Escherichia coli mgtA, Magnesium-transporting ATPase, P-type 1

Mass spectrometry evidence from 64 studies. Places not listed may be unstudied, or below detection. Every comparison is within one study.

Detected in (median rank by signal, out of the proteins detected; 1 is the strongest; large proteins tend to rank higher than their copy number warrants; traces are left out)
- bdelloplasts (Escherichia coli with Bdellovibrio bacteriovorus) — rank 270 of 670 (1 study)
- cultured cells — rank 700 of 1800 (47 studies, middle half 390 to 860)
- cultured cells (Escherichia coli with Escherichia phage hildybeyeler) — rank 950 of 2400 (1 study)
- cultured cells (Escherichia coli with Eggerthella lenta) — rank 820 of 1300 (1 study)
- biofilm — rank 1100 of 2100 (2 studies, 610 to 1600)
- cultured cells (Escherichia coli with Piromyces finnis) — rank 1100 of 1600 (1 study)
- SNU-C5 cells (Homo sapiens with Escherichia coli) — rank 3700 of 9100 (1 study)

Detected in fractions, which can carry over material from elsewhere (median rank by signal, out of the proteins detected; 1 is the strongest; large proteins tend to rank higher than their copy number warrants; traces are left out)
- cultured cells, membrane vesicles, gradient fraction 4 — rank 23 of 2000 (1 study)
- cultured cells, membrane vesicles, gradient fraction 5 — rank 28 of 2000 (1 study)
- cultured cells, membrane vesicles, gradient fraction 3 — rank 35 of 1600 (1 study)
- cultured cells, membrane vesicles, gradient fraction 6 — rank 39 of 2000 (1 study)
- cultured cells, membranes — rank 53 of 2000 (1 study)
- cultured cells, membrane vesicles, gradient fraction 7 — rank 67 of 2000 (1 study)
- cultured cells, membrane vesicles, gradient fraction 2 — rank 44 of 760 (1 study)
- cultured cells, membrane vesicles, gradient fraction 11 — rank 92 of 1900 (1 study)
- cultured cells, Tris/Triton X-100-soluble fraction — rank 91 of 820 (1 study)
- cultured cells, membrane vesicles, gradient fraction 8 — rank 150 of 2000 (1 study)
- cultured cells, protein aggregates — rank 200 of 2400 (1 study)
- cultured cells, 50S ribosomal particles — rank 130 of 860 (1 study)
- cultured cells, inclusion bodies — rank 190 of 1100 (1 study)
- cultured cells, 40S particles — rank 190 of 1000 (1 study)
- cultured cells, 30S ribosomal particles — rank 190 of 1000 (1 study)
- cultured cells, insoluble fraction — rank 350 of 1900 (1 study)

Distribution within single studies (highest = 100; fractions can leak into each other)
- fractions of cultured cells: membrane vesicles, gradient fraction 4 100, membrane vesicles, gradient fraction 3 83, membrane vesicles, gradient fraction 5 79, membrane vesicles, gradient fraction 6 58, down to membrane vesicles 27
- fractions of cultured cells: Tris/Triton X-100-soluble fraction 100, Tris/SDS-soluble fraction 29

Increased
- L31 deletion vs wild type — Escherichia coli K-12 MG1655 cells — 11× (n=3)
- dnaKJ deletion vs wild type — Escherichia coli MG1655 cells grown in LB — 2.4× (n=2)
- norvaline added vs no addition, editing-deficient IleRS with clpB deletion — Escherichia coli K-12 cells — 1.9× (n=4)
- norvaline added vs no addition, editing-deficient IleRS — Escherichia coli K-12 cells — 2.3× (n=4)
- fur deletion vs wild type, anaerobic growth — uropathogenic Escherichia coli CFT073 cells grown in MOPS glucose minimal medium — 1.7× (n=3)
- 90 min outgrowth vs stationary phase (0 min) — Escherichia coli K-12 cells growing in LB — 2.6× (n=2)
- rpoB H526Y mutant vs wild type — Escherichia coli MG1655 cultures grown to mid-log phase — 1.8× (n=3)
- relA spoT double mutant vs wild type — Escherichia coli MG1655 cultures grown to mid-log phase — 1.5× (n=3)
- nitroxoline-resistant mutant M1 vs wild type — Escherichia coli ATCC 25922 grown to early stationary phase in Mueller-Hinton broth — 2.2× (n=4)
- nitroxoline-resistant mutant M7 vs wild type — Escherichia coli ATCC 25922 grown to early stationary phase in Mueller-Hinton broth — 2.3× (n=4)
- 5x rnpA49 amplification vs rnpA49 parent, both at 30 C — Escherichia coli K-12 MG1655 cultures — 1.3× (n=2)
- K4M-derived strains (cnFDH) vs K4e parent (psFDH), during mevalonate production — formatotrophic engineered Escherichia coli strains carrying a mevalonate pathway plasmid, grown on formate and glucose — 3.1× (n=4)
- K4M* strain vs K4e parental strain, during mevalonate production — engineered formatotrophic Escherichia coli K4 strains carrying the mevalonate pathway plasmid — 3.1× (n=4)
- evolved K4Me1 vs K4e parental strain, during mevalonate production — engineered formatotrophic Escherichia coli K4 strains carrying the mevalonate pathway plasmid — 2.2× (n=4)
- evolved K4Me2 vs K4e parental strain, during mevalonate production — engineered formatotrophic Escherichia coli K4 strains carrying the mevalonate pathway plasmid — 4.1× (n=4)
- tolC ybjP double deletion vs wild type, stationary phase — Escherichia coli BW25113 cells grown in Mueller Hinton broth, stationary phase — 1.8× (n=3)
- Resc4 expression vs natural metC expression — soluble fraction of E. coli delta metC cells grown in minimal medium to stationary phase — 3.9× (n=3)
- lyophilized vs flash-frozen cell pellets before bead-beating — cultured Escherichia coli K-12 MG1655 cells grown in LB broth — 11× (n=5)
- EPEC-0 infection (2 h) vs uninfected — human SNU-C5 colorectal cancer cells — 14× (n=2)
- EPEC-1 infection (2 h) vs uninfected — human SNU-C5 colorectal cancer cells — 47× (n=2)
- EPEC-2 infection (2 h) vs uninfected — human SNU-C5 colorectal cancer cells — 37× (n=2)
- EPEC-1 TirAA infection (2 h) vs uninfected — human SNU-C5 colorectal cancer cells — 53× (n=2)

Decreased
- editing-deficient IleRS vs wild-type IleRS, both with clpB deletion and valine added — Escherichia coli K-12 cells — 1.5× (n=4)
- valine added vs no addition, editing-deficient IleRS with clpB deletion — Escherichia coli K-12 cells — 1.6× (n=4)
- nanopillar surface NW-850-5 vs smooth titanium control surface — Escherichia coli K12 cells recovered from titanium discs after 24 h — 1.7× (n=3)
- aerobic vs anaerobic growth, wild type — uropathogenic Escherichia coli CFT073 cells grown in MOPS glucose minimal medium — 13× (n=3)
- aerobic vs anaerobic growth, wild type — Escherichia coli K-12 MG1655 cells grown in MOPS glucose minimal medium — 1.5× (n=3)
- miaA deletion vs wild type — extraintestinal pathogenic Escherichia coli strain UTI89 grown in LB to mid-log phase — 1.8× (n=3)
- hfq deletion vs wild type — Escherichia coli K-12 MG1655 cells grown in Gutnick minimal medium and nitrogen-starved for 24 h — 1.5× (n=3)
- reduced CM-AMP1 (sub-lethal) vs untreated — Escherichia coli K-12 cultures — 4.6× (n=5)
- 2,2'-dipyridyl (iron chelation) vs no chelator, in tusA deletion — Escherichia coli BW25113 cells grown anaerobically in LB with nitrate — 1.6× (n=3)
- 0.45 mM glyphosate from start (chronic) vs vehicle control — Escherichia coli K-12 MG1655 cultures in minimal medium — 2.6× (n=3)
- 0.95 mM glyphosate from start (chronic) vs vehicle control — Escherichia coli K-12 MG1655 cultures in minimal medium — 1.5× (n=3)

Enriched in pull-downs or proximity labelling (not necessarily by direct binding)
- RpoB-SPA pull-down vs untagged K12 mock pull-down — anti-FLAG pull-downs from Escherichia coli K12 lysate with TEV elution — 62× (n=3, technical repeats)
- SecY-SPA pull-down vs control pull-down — anti-FLAG pull-downs of peptidisc-reconstituted membrane proteome from Escherichia coli K-12 cells — quantified only in SecY bait (n=3)
- PL6 probe enrichment vs DMSO — probe-labelled proteins enriched from live Escherichia coli K12 ΔpdxJ cells — 2.4× (n=3)

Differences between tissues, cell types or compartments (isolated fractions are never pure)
- Tris/Triton X-100-soluble fraction vs Tris-soluble fraction — Escherichia coli K-12 MG1655 cells grown in LB to early stationary phase — quantified only in Triton-soluble (n=3)
- Tris/SDS-soluble fraction vs Tris-soluble fraction — Escherichia coli K-12 MG1655 cells grown in LB to early stationary phase — quantified only in SDS-soluble (n=3)